Proteins captured by a cysteine-reactive pyridoxal probe P1 (50 µM) in living Enterococcus faecalis V583

Some pyridoxal kinases use a cysteine in a mobile lid to form a hemithioacetal with pyridoxal, and this step is needed for catalysis. The probe is a pyridoxal analogue with an electrophilic trap in place of the aldehyde and an alkyne handle for click chemistry. E. faecalis cells were incubated with the probe or with DMSO. Labelled proteins were then biotinylated and enriched on avidin for label-free mass spectrometry.

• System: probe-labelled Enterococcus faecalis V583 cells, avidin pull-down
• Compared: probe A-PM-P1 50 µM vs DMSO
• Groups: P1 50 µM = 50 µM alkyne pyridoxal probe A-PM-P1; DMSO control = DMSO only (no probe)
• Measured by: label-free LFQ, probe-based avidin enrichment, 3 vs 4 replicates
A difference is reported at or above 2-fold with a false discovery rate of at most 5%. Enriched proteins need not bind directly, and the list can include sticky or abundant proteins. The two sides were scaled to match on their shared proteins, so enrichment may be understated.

Of 565 proteins tested, 19 were enriched.

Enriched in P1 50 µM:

| symbol | protein name | factor |
| --- | --- | --- |
| EF_0202 | pyridoxal kinase | 44x |
| EF_1967 | UPF0340 protein EF_1967 | 5.9x |
| lpdA | Dihydrolipoyl dehydrogenase | 5.2x |
| EF_0770 | Thioredoxin-like fold domain-containing protein | 4.4x |
| EF_3207 | tRNA-dihydrouridine synthase | 4.1x |
| gor | Glutathione reductase | 3.2x |
| EF_1114 | HTH hxlR-type domain-containing protein | 3.2x |
| murC | UDP-N-acetylmuramate--L-alanine ligase | 2.9x |
| EF_0799 | Autolysin | 2.8x |
| EF_2928 | tetrahydrofolate synthase | 2.7x |
| EF_2656 | Flavoprotein family protein | 2.3x |
| EF_0176 | Basic membrane protein family | 2.3x |
| murD | UDP-N-acetylmuramoylalanine--D-glutamate ligase | 2.2x |
| proA | Gamma-glutamyl phosphate reductase | 2.2x |
| divIVA | Cell division protein DivIVA | 2x |

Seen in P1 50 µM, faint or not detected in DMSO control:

| symbol | protein name | replicates detected |
| --- | --- | --- |
| EF_1097 | Streptococcin A-M57 | 3/3 |
| ssb-5 | Single-stranded DNA-binding protein | 3/3 |
| EF_1672 | Permease protein, putative | 3/3 |
| thiI | Probable tRNA sulfurtransferase | 3/3 |

These are enrichment values over a no-probe pull-down. Pyridoxal kinase EF_0202 dominates, enriched about 44-fold. Several further hits are thiol or flavin redox enzymes (dihydrolipoyl dehydrogenase, glutathione reductase, a thioredoxin-like protein), consistent with off-target labelling of reactive cysteines at the higher dose.